## CL 18:1_18:2_18:2_20:3

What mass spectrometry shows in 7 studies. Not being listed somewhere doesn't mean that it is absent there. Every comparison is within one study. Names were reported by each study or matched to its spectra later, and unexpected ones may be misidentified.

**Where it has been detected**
* liver (Mus musculus) [3 studies]
* whole body (Haemonchus contortus) [1 study]
* A549 cells (Homo sapiens) [1 study]
* A549 cells (Homo sapiens with Rickettsia parkeri) [1 study]
* adrenal gland (Mus musculus) [1 study]
* brown adipose tissue (Mus musculus) [1 study]
* kidney (Mus musculus) [1 study]
* skeletal muscle (Mus musculus) [1 study]
* small intestine (Mus musculus) [1 study]
* testis (Mus musculus) [1 study]
* heart (Mus musculus) [1 study]
* liver tumor (Mus musculus) [1 study]

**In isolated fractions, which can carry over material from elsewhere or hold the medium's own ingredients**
* skeletal muscle, mitochondria (Mus musculus) [1 study]